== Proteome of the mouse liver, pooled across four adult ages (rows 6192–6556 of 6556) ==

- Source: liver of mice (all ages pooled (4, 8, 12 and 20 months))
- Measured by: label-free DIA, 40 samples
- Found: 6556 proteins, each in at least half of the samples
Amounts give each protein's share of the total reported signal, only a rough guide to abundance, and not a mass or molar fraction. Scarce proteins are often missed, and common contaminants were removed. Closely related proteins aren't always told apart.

gene	name	share (ppm)	found_in
Med12	Mediator of RNA polymerase II transcription subunit 12	0.79	36/40
Smg7	Nonsense-mediated mRNA decay factor SMG7	0.79	27/40
Ints10	Integrator complex subunit 10	0.79	39/40
A530032D15Rik	RIKEN cDNA C130026I21 gene	0.78	23/40
Amotl2	Angiomotin-like protein 2	0.78	38/40
Ngdn	Neuroguidin	0.78	21/40
Enpp6	Glycerophosphocholine cholinephosphodiesterase ENPP6	0.78	37/40
Sema4a	Semaphorin-4A	0.78	21/40
F3	Tissue factor	0.78	39/40
Fam151b	Protein FAM151B	0.78	26/40
Rfc2	Replication factor C subunit 2	0.77	38/40
Rasa1	RAS p21 protein activator 1	0.77	29/40
Ghdc	GH3 domain-containing protein	0.77	39/40
Pigbos1	Pigb opposite strand 1	0.77	39/40
Phaf1	Phagosome assembly factor 1	0.77	35/40
D2hgdh	D-2-hydroxyglutarate dehydrogenase, mitochondrial	0.77	40/40
Fcgr4	Low affinity immunoglobulin gamma Fc region receptor III-A	0.77	23/40
Snrk	SNF-related serine/threonine-protein kinase	0.77	40/40
Txnip	Thioredoxin-interacting protein	0.77	34/40
Znf800	Zinc finger protein 800	0.76	37/40
Dlg5	Disks large homolog 5	0.76	34/40
Tgfb1	Transforming growth factor beta-1 proprotein	0.76	23/40
Pip5k1c	Phosphatidylinositol 4-phosphate 5-kinase type-1 gamma	0.76	37/40
Mul1	Mitochondrial ubiquitin ligase activator of NFKB 1	0.76	34/40
Dph3	Diphthamide biosynthesis protein 3	0.76	33/40
Nrp1	Neuropilin-1	0.75	32/40
Rnf121	E3 ubiquitin ligase Rnf121	0.75	37/40
Fryl	FRY-like transcription coactivator	0.75	38/40
Pola1	DNA polymerase alpha catalytic subunit	0.75	22/40
Stk16	Serine/threonine-protein kinase 16	0.75	36/40
Cd180	CD180 antigen	0.75	38/40
Iftap	Intraflagellar transport-associated protein	0.75	24/40
Agap1	Arf-GAP with GTPase, ANK repeat and PH domain-containing protein 1	0.75	39/40
Rubcn	Run domain Beclin-1-interacting and cysteine-rich domain-containing protein	0.75	40/40
Mta1	Metastasis-associated protein MTA1	0.75	33/40
Hnf1b	Hepatocyte nuclear factor 1-beta	0.75	39/40
Habp2	Factor VII-activating protease	0.74	39/40
Clic5	Chloride intracellular channel protein	0.74	25/40
Actr5	Actin-related protein 5	0.73	32/40
Grap2	GRB2-related adaptor protein 2	0.73	28/40
Yod1	Ubiquitin thioesterase OTU1	0.73	31/40
Hgfac	Hepatocyte growth factor activator serine protease	0.73	28/40
Spata2l	Spermatogenesis-associated protein 2-like protein	0.73	34/40
Setdb1	Histone-lysine N-methyltransferase SETDB1	0.73	37/40
Q922M7	Ashwin	0.72	35/40
Mrpl57	Large ribosomal subunit protein mL63	0.72	26/40
Tubgcp2	Gamma-tubulin complex component 2	0.72	40/40
Mbd1	Methyl-CpG-binding domain protein 1	0.71	22/40
Oma1	Metalloendopeptidase OMA1, mitochondrial	0.71	31/40
Garre1	Granule-associated Rac and RHOG effector 1	0.71	31/40
Obscn	Obscurin	0.71	20/40
Ubr2	E3 ubiquitin-protein ligase UBR2	0.71	39/40
Kirrel1	Kin of IRRE-like protein 1	0.71	34/40
Bicra	BRD4-interacting chromatin-remodeling complex-associated protein	0.7	26/40
Tmem53	Transmembrane protein 53	0.7	29/40
Dcun1d5	DCN1-like protein 5	0.7	39/40
Ubxn2a	UBX domain-containing protein 2A	0.7	29/40
Plod1	Procollagen-lysine,2-oxoglutarate 5-dioxygenase 1	0.7	34/40
Appl2	DCC-interacting protein 13-beta	0.7	36/40
Fundc1	FUN14 domain-containing protein 1	0.69	34/40
Tnrc6a	Trinucleotide repeat-containing gene 6A protein	0.69	36/40
Meis1	Homeobox protein Meis1	0.69	29/40
Myzap	Myocardial zonula adherens protein	0.69	31/40
Pbx2	Pre-B-cell leukemia transcription factor 2	0.69	30/40
Rusc2	AP-4 complex accessory subunit RUSC2	0.69	29/40
Ddx54	ATP-dependent RNA helicase DDX54	0.69	37/40
Eps8	Epidermal growth factor receptor kinase substrate 8	0.69	40/40
Cib1	Calcium and integrin-binding protein 1	0.69	22/40
Ddx19b	RNA helicase	0.68	35/40
Hlcs	Biotin--protein ligase	0.68	20/40
Unc93b1	Protein unc-93 homolog B1	0.68	38/40
Cry2	Cryptochrome-2	0.67	26/40
Katnip	Katanin-interacting protein	0.67	37/40
Cep250	Centrosome-associated protein CEP250	0.67	40/40
Mettl1	tRNA (guanine-N(7)-)-methyltransferase	0.67	39/40
Kcnk5	Potassium channel TASK2	0.67	25/40
Lmbrd2	G-protein coupled receptor-associated protein LMBRD2	0.67	33/40
Virma	Protein virilizer homolog	0.67	38/40
Irag2	Inositol 1,4,5-triphosphate receptor associated 2	0.67	23/40
Dhodh	Dihydroorotate dehydrogenase (quinone), mitochondrial	0.67	31/40
Dpysl3	Dihydropyrimidinase-related protein 3	0.66	25/40
Suds3	Sin3 histone deacetylase corepressor complex component SDS3	0.66	38/40
Itfg2	KICSTOR complex protein ITFG2	0.66	32/40
Kif16b	Kinesin-like protein KIF16B	0.66	35/40
Gas1	Growth arrest-specific protein 1	0.66	37/40
Psen1	Presenilin-1	0.66	39/40
Proser3	Proline and serine-rich protein 3	0.66	29/40
Wdr18	WD repeat-containing protein 18	0.66	32/40
Elovl6	Very long chain fatty acid elongase 6	0.66	34/40
Fastkd5	FAST kinase domain-containing protein 5, mitochondrial	0.65	35/40
Lsg1	Large subunit GTPase 1 homolog	0.65	32/40
Hdac4	Histone deacetylase 4	0.65	29/40
Ctu1	Cytoplasmic tRNA 2-thiolation protein 1	0.65	39/40
Rgl2	Ral guanine nucleotide dissociation stimulator-like 2	0.65	38/40
Mki67	Proliferation marker protein Ki-67	0.65	37/40
Naalad2	N-acetylated-alpha-linked acidic dipeptidase 2	0.65	38/40
Nhsl2	NHS-like protein 2	0.65	32/40
Nop9	Nucleolar protein 9	0.65	34/40
Dph1	2-(3-amino-3-carboxypropyl)histidine synthase subunit 1	0.65	34/40
Qser1	Glutamine and serine-rich protein 1	0.65	39/40
Sfn	14-3-3 protein sigma	0.65	23/40
Cdc42bpg	Serine/threonine-protein kinase MRCK gamma	0.65	34/40
Rab3a	Ras-related protein Rab-3A	0.64	25/40
Svbp	Small vasohibin-binding protein	0.64	30/40
Bhlhe40	Class E basic helix-loop-helix protein 40	0.63	32/40
Maea	E3 ubiquitin-protein transferase MAEA	0.63	32/40
Pde3a	cGMP-inhibited 3',5'-cyclic phosphodiesterase 3A	0.63	32/40
Zer1	Protein zer-1 homolog	0.63	31/40
Tfap4	Transcription factor AP4	0.63	30/40
Pum3	Pumilio homolog 3	0.62	38/40
Hsf1	Heat shock factor protein 1	0.62	33/40
Gpnmb	Transmembrane glycoprotein NMB	0.62	25/40
Heatr5a	HEAT repeat-containing protein 5A	0.62	39/40
Pcnx3	Pecanex-like protein 3	0.62	39/40
Selenow	Selenoprotein W	0.61	33/40
Ccdc9b	Coiled-coil domain-containing protein 9B	0.61	35/40
Igkv12-46	Immunoglobulin kappa variable 12-46	0.61	22/40
Aqr	RNA helicase aquarius	0.61	36/40
Tbl1x	F-box-like/WD repeat-containing protein TBL1X	0.61	37/40
Mob3c	MOB kinase activator 3C	0.61	24/40
Jag1	Protein jagged-1	0.61	33/40
Gon4l	GON-4-like protein	0.6	39/40
Ercc6	DNA excision repair protein ERCC-6	0.6	37/40
Idua	Alpha-L-iduronidase	0.6	35/40
Tpcn1	Two pore calcium channel protein 1	0.6	31/40
Polb	DNA polymerase beta	0.6	35/40
Ric8a	Chaperone Ric-8A	0.6	30/40
Plekhg1	Pleckstrin homology domain-containing, family G (with RhoGef domain) member 1	0.6	33/40
Igkv4-63	Immunoglobulin kappa variable 4-63	0.6	27/40
Map3k1	Mitogen-activated protein kinase kinase kinase 1	0.6	40/40
Rarres1	Retinoic acid receptor responder (tazarotene-induced) 1	0.6	35/40
Ighv3-6	Ig heavy chain V region 3-6	0.59	32/40
Abl1	Tyrosine-protein kinase ABL1	0.59	38/40
Ythdc1	YTH domain-containing protein 1	0.58	36/40
N4bp2l2	NEDD4-binding protein 2-like 2	0.58	28/40
Zfp2	Zinc finger protein ZFP2	0.58	37/40
Wrn	Bifunctional 3'-5' exonuclease/ATP-dependent helicase WRN	0.58	34/40
Pdcd11	Protein RRP5 homolog	0.58	38/40
Brwd1	Bromodomain and WD repeat-containing protein 1	0.58	35/40
C1galt1	Glycoprotein-N-acetylgalactosamine 3-beta-galactosyltransferase 1	0.58	23/40
Atp9b	Probable phospholipid-transporting ATPase IIB	0.57	33/40
Flywch1	FLYWCH-type zinc finger-containing protein 1	0.57	39/40
Ipo8	Importin-8	0.57	35/40
Ssh1	Protein phosphatase Slingshot homolog 1	0.57	26/40
Arl15	ADP-ribosylation factor-like protein 15	0.57	33/40
Rbm4	RNA-binding protein 4	0.57	38/40
Zcchc2	Zinc finger CCHC domain-containing protein 2	0.56	37/40
Mpp7	MAGUK p55 subfamily member 7	0.56	36/40
Polrmt	DNA-directed RNA polymerase, mitochondrial	0.56	39/40
Otud5	OTU domain-containing protein 5	0.56	33/40
Jun	Transcription factor Jun	0.56	25/40
Mtss2	Protein MTSS 2	0.56	33/40
Ogn	Mimecan	0.55	25/40
Igkv8-28	Immunoglobulin kappa variable 8-28	0.55	23/40
Dock7	Dedicator of cytokinesis protein 7	0.55	31/40
Gltp	Glycolipid transfer protein	0.55	20/40
Herc1	HECT and RLD domain-containing E3 ubiquitin protein ligase family member 1	0.54	36/40
P10404	MLV-related proviral Env polyprotein	0.54	28/40
Ttyh3	Protein tweety homolog 3	0.54	36/40
Slfn5	Schlafen family member 5	0.54	21/40
Itgb3	Integrin beta-3	0.54	27/40
Smoc2	SPARC-related modular calcium-binding protein 2	0.54	38/40
Msto1	Protein misato homolog 1	0.54	38/40
Chmp4c	Charged multivesicular body protein 4c	0.54	33/40
Arhgap32	Rho GTPase-activating protein 32	0.54	31/40
Calb2	Calretinin	0.53	38/40
Resf1	Retroelement silencing factor 1	0.53	24/40
Slc27a1	Long-chain fatty acid transport protein 1	0.53	21/40
Cemip2	Cell surface hyaluronidase	0.53	28/40
Arfrp1	ADP-ribosylation factor-related protein 1	0.53	31/40
Lcor	Ligand-dependent corepressor	0.53	39/40
Dus1l	tRNA-dihydrouridine(16/17) synthase [NAD(P)(+)]-like	0.53	22/40
Bloc1s6	Biogenesis of lysosome-related organelles complex 1 subunit 6	0.52	28/40
Osbpl10	Oxysterol-binding protein-related protein 10	0.52	29/40
Rabl3	Rab-like protein 3	0.52	32/40
Mettl15	12S rRNA N(4)-cytidine methyltransferase METTL15	0.51	39/40
Eya3	Protein phosphatase EYA3	0.51	35/40
Lpcat2	Lysophosphatidylcholine acyltransferase 2	0.51	30/40
Nktr	NK-tumor recognition protein	0.51	23/40
Usp53	Ubiquitin carboxyl-terminal hydrolase 53	0.51	25/40
Poglut2	Protein O-glucosyltransferase 2	0.5	30/40
Ints4	Integrator complex subunit 4	0.5	28/40
P18528	Ig heavy chain V region 6.96	0.5	30/40
Heatr1	HEAT repeat-containing protein 1	0.49	37/40
Tubgcp6	Gamma-tubulin complex component 6	0.49	29/40
Mindy4	Probable ubiquitin carboxyl-terminal hydrolase MINDY-4	0.49	30/40
Cspp1	Centrosome and spindle pole associated protein 1	0.49	31/40
Glmn	Glomulin	0.49	26/40
Mgrn1	E3 ubiquitin-protein ligase MGRN1	0.48	32/40
Cflar	CASP8 and FADD-like apoptosis regulator	0.48	35/40
Sgtb	Small glutamine-rich tetratricopeptide repeat-containing protein beta	0.48	34/40
Nebl	LIM zinc-binding domain-containing Nebulette	0.48	24/40
Lrp6	Low-density lipoprotein receptor-related protein 6	0.48	33/40
Ank1	Ankyrin-1	0.47	25/40
Clec10a	C-type lectin domain family 10 member A	0.47	28/40
Wwtr1	WW domain-containing transcription regulator protein 1	0.47	24/40
Rnf6	E3 ubiquitin-protein ligase RNF6	0.47	23/40
Pla2g12a	Group XIIA secretory phospholipase A2	0.47	27/40
Serpina3f	Serine protease inhibitor A3F	0.46	23/40
Plcl1	Inactive phospholipase C-like protein 1	0.46	32/40
Endod1	Endonuclease domain-containing 1 protein	0.46	29/40
Cd300ld3	CMRF35-like molecule 3	0.46	29/40
Tlk2	Serine/threonine-protein kinase tousled-like 2	0.46	22/40
Zfyve26	Zinc finger FYVE domain-containing protein 26	0.45	39/40
Lrsam1	E3 ubiquitin-protein ligase LRSAM1	0.45	32/40
Tango6	Transport and Golgi organization protein 6 homolog	0.45	32/40
Nmrk1	Nicotinamide riboside kinase 1	0.44	35/40
Dusp12	Dual specificity protein phosphatase 12	0.44	27/40
Pomt1	Protein O-mannosyl-transferase 1	0.44	26/40
Braf	Serine/threonine-protein kinase B-raf	0.43	23/40
Dnmbp	Dynamin-binding protein	0.43	35/40
Clcn7	H(+)/Cl(-) exchange transporter 7	0.43	26/40
Tuft1	Tuftelin	0.42	22/40
Ints14	Integrator complex subunit 14	0.42	33/40
Exosc5	Exosome complex component RRP46	0.42	28/40
Ddx49	Probable ATP-dependent RNA helicase DDX49	0.42	31/40
Sdhaf3	Succinate dehydrogenase assembly factor 3, mitochondrial	0.42	27/40
Itpk1	Inositol-tetrakisphosphate 1-kinase	0.42	35/40
Zfp217	Zinc finger protein 217	0.41	32/40
Phip	PH-interacting protein	0.41	35/40
Nol10	Nucleolar protein 10	0.41	34/40
2310009B15Rik	RIKEN cDNA 2310009B15 gene	0.41	39/40
Ttf2	Transcription termination factor 2	0.41	26/40
Lrat	Lecithin retinol acyltransferase	0.41	29/40
Acd	Adrenocortical dysplasia protein	0.41	33/40
Pias1	E3 SUMO-protein ligase PIAS1	0.4	38/40
Ltbp1	Latent-transforming growth factor beta-binding protein 1	0.4	33/40
Gls	Glutaminase kidney isoform, mitochondrial	0.4	31/40
Myl4	Myosin light chain 4	0.4	25/40
Xpo6	Exportin-6	0.4	37/40
Setx	Probable helicase senataxin	0.4	27/40
Trmt2a	tRNA (uracil-5-)-methyltransferase homolog A	0.39	25/40
Sema4g	Semaphorin-4G	0.39	25/40
Slc30a9	Proton-coupled zinc antiporter SLC30A9, mitochondrial	0.39	38/40
Rest	RE1-silencing transcription factor	0.39	31/40
Pms1	PMS1 homolog 1, mismatch repair system component	0.39	32/40
Mcm10	Protein MCM10 homolog	0.39	29/40
Znf131	Zinc finger protein 131	0.39	34/40
Tmsb10	Thymosin beta-10	0.39	40/40
Tsku	Tsukushi	0.39	23/40
Gbp3	Guanylate-binding protein 3	0.38	22/40
Tdrkh	Tudor and KH domain-containing protein	0.37	30/40
Lama5	Laminin subunit alpha-5	0.37	31/40
Emcn	Endomucin	0.37	36/40
Cmtm8	CKLF-like MARVEL transmembrane domain-containing protein 8	0.37	23/40
Epb41l4b	Band 4.1-like protein 4B	0.37	28/40
Rnf141	RING finger protein 141	0.36	36/40
Aoc3	Amine oxidase [copper-containing] 3	0.35	26/40
Fbxo28	F-box only protein 28	0.35	32/40
Map3k20	Mitogen-activated protein kinase kinase kinase 20	0.35	29/40
Arhgap27	Rho GTPase-activating protein 27	0.35	38/40
Man1b1	Endoplasmic reticulum mannosyl-oligosaccharide 1,2-alpha-mannosidase	0.35	36/40
Zfp407	Zinc finger protein 407	0.35	27/40
Itga8	Integrin alpha-8	0.34	28/40
Cep131	Centrosomal protein of 131 kDa	0.34	28/40
Armc6	Armadillo repeat-containing protein 6	0.34	36/40
Bin3	Bridging integrator 3	0.34	30/40
Kat6a	Histone acetyltransferase KAT6A	0.34	37/40
Skap2	Src kinase-associated phosphoprotein 2	0.34	31/40
Exd2	Exonuclease 3'-5' domain-containing protein 2	0.34	32/40
Gemin5	Gem-associated protein 5	0.33	31/40
Utp4	U3 small nucleolar RNA-associated protein 4 homolog	0.33	28/40
Srpk2	SRSF protein kinase 2	0.33	35/40
Dctn5	Dynactin subunit 5	0.33	25/40
Fblim1	Filamin-binding LIM protein 1	0.33	24/40
Gas6	Growth arrest-specific protein 6	0.33	31/40
Mars2	Methionine--tRNA ligase, mitochondrial	0.32	23/40
Irak3	Interleukin-1 receptor-associated kinase 3	0.32	25/40
Naa35	N-alpha-acetyltransferase 35, NatC auxiliary subunit	0.32	35/40
Itpkc	Inositol-trisphosphate 3-kinase C	0.31	25/40
Atp2c1	Calcium-transporting ATPase type 2C member 1	0.31	28/40
Sipa1l2	Signal-induced proliferation-associated 1-like protein 2	0.31	28/40
Galc	Galactocerebrosidase	0.31	25/40
Armcx3	Armadillo repeat-containing X-linked protein 3	0.31	34/40
Xiap	E3 ubiquitin-protein ligase XIAP	0.3	37/40
Mfap5	Microfibrillar-associated protein 5	0.3	23/40
Ppp1r9a	Protein phosphatase 1, regulatory subunit 9A	0.3	22/40
Inpp5k	Inositol polyphosphate 5-phosphatase K	0.29	36/40
Cnnm3	Metal transporter CNNM3	0.29	20/40
Bend7	BEN domain-containing protein 7	0.29	22/40
Kif3b	Kinesin-like protein KIF3B	0.29	26/40
Wfdc2	WAP four-disulfide core domain protein 2	0.29	34/40
Dynlt1	Dynein light chain Tctex-type 1	0.29	27/40
Fpgs	Folylpolyglutamate synthase, mitochondrial	0.28	22/40
Irag1	Inositol 1,4,5-triphosphate receptor associated 1	0.28	30/40
Fiz1	Flt3-interacting zinc finger protein 1	0.28	25/40
Bdp1	Transcription factor TFIIIB component B'' homolog	0.28	37/40
Il1rn	Interleukin-1 receptor antagonist protein	0.27	36/40
Ppic	Peptidyl-prolyl cis-trans isomerase C	0.27	24/40
Mettl14	N(6)-adenosine-methyltransferase non-catalytic subunit METTL14	0.27	24/40
Pcsk6	Proprotein convertase subtilisin/kexin type 6	0.27	29/40
Ccdc88b	Coiled-coil domain-containing protein 88B	0.27	23/40
Med28	Mediator of RNA polymerase II transcription subunit 28	0.27	20/40
Mtpap	Poly(A) RNA polymerase, mitochondrial	0.27	35/40
Zyg11b	Protein zyg-11 homolog B	0.26	34/40
Kansl1	KAT8 regulatory NSL complex subunit 1	0.26	32/40
Eva1b	Protein eva-1 homolog B	0.26	32/40
Cep85	Centrosomal protein of 85 kDa	0.26	23/40
Wdfy3	WD repeat and FYVE domain-containing protein 3	0.25	20/40
Ncf4	Neutrophil cytosol factor 4	0.25	26/40
Rfc5	Replication factor C subunit 5	0.25	29/40
Abr	Active breakpoint cluster region-related protein	0.24	40/40
Stat5a	Signal transducer and activator of transcription 5A	0.24	28/40
Xpa	DNA repair protein complementing XP-A cells homolog	0.24	29/40
Fbln5	Fibulin-5	0.23	21/40
Ndufaf5	Arginine-hydroxylase NDUFAF5, mitochondrial	0.23	21/40
Ints7	Integrator complex subunit 7	0.23	22/40
Rhod	Rho-related GTP-binding protein RhoD	0.23	22/40
Ugt1a7	UDP-glucuronosyltransferase 1A7	0.22	28/40
Ifi203	Interferon-activable protein 203	0.22	22/40
Plaur	Urokinase plasminogen activator surface receptor	0.22	36/40
Ralgapa2	Ral GTPase-activating protein subunit alpha-2	0.22	23/40
B3gat3	Galactosylgalactosylxylosylprotein 3-beta-glucuronosyltransferase 3	0.22	29/40
Cep192	Centrosomal protein 192	0.21	22/40
Fam117b	Protein FAM117B	0.21	22/40
Gm11992	Uncharacterized protein C7orf57 homolog	0.21	24/40
Parvb	Beta-parvin	0.21	32/40
Usp30	Ubiquitin carboxyl-terminal hydrolase 30	0.21	20/40
Xrcc4	DNA repair protein XRCC4	0.21	23/40
Junb	Transcription factor JunB	0.2	30/40
Atg101	Autophagy-related protein 101	0.2	34/40
Ogfrl1	Opioid growth factor receptor-like protein 1	0.2	30/40
C2	Complement C2	0.2	26/40
Arhgap30	Rho GTPase-activating protein 30	0.2	29/40
Plcb2	1-phosphatidylinositol 4,5-bisphosphate phosphodiesterase beta-2	0.2	23/40
Robo4	Roundabout homolog 4	0.2	25/40
Snx30	Sorting nexin-30	0.19	22/40
Bud23	18S rRNA (guanine-N(7))-methyltransferase	0.19	33/40
Nfkb2	Nuclear factor NF-kappa-B p100 subunit	0.19	25/40
Arap2	Arf-GAP with Rho-GAP domain, ANK repeat and PH domain-containing protein 2	0.18	29/40
Dpagt1	UDP-N-acetylglucosamine--dolichyl-phosphate N-acetylglucosaminephosphotransferase	0.18	31/40
Gmds	GDP-mannose 4,6 dehydratase	0.18	24/40
Jmjd6	Bifunctional arginine demethylase and lysyl-hydroxylase JMJD6	0.18	22/40
Lrif1	Ligand-dependent nuclear receptor-interacting factor 1	0.18	25/40
Riok1	Serine/threonine-protein kinase RIO1	0.17	25/40
Mansc1	MANSC domain-containing protein 1	0.17	38/40
Ccm2	Cerebral cavernous malformations protein 2 homolog	0.17	35/40
Pinx1	PIN2/TERF1-interacting telomerase inhibitor 1	0.17	25/40
Nfyc	Nuclear transcription factor Y subunit gamma	0.17	35/40
Zkscan1	Zinc finger protein with KRAB and SCAN domains 1	0.16	36/40
Nsun5	28S rRNA (cytosine-C(5))-methyltransferase	0.16	34/40
Tbce	Tubulin-specific chaperone E	0.16	33/40
Tmem59	Transmembrane protein 59	0.15	21/40
Ccnk	Cyclin-K	0.15	37/40
Foxred1	FAD-dependent oxidoreductase domain-containing protein 1	0.14	29/40
Foxk2	Forkhead box protein K2	0.14	30/40
Kiaa0232	Uncharacterized protein KIAA0232	0.14	25/40
Nos1ap	Carboxyl-terminal PDZ ligand of neuronal nitric oxide synthase protein	0.14	29/40
Emsy	BRCA2-interacting transcriptional repressor EMSY	0.14	23/40
Thbs4	Thrombospondin-4	0.13	21/40
Efemp2	EGF-containing fibulin-like extracellular matrix protein 2	0.13	26/40
Tmem131l	Transmembrane protein 131-like	0.13	24/40
Cend1	Cell cycle exit and neuronal differentiation protein 1	0.12	25/40
Ric1	Guanine nucleotide exchange factor subunit RIC1	0.12	24/40
Dop1a	Protein DOP1A	0.12	21/40
Zc3h7a	Zinc finger CCCH type-containing 7 A	0.12	22/40
Gmip	GEM-interacting protein	0.12	20/40
Nhej1	Non-homologous end-joining factor 1	0.11	20/40
Kmt2a	Histone-lysine N-methyltransferase 2A	0.11	23/40
Npat	Protein NPAT	0.11	22/40
Cst6	Cystatin E/M	0.1	22/40
Rab27b	Ras-related protein Rab-27B	0.09	21/40
Klhl22	Kelch-like protein 22	0.085	22/40
Q3U7U4	Transmembrane protein C1orf162 homolog	0.066	21/40
Dock8	Dedicator of cytokinesis protein 8	0.058	28/40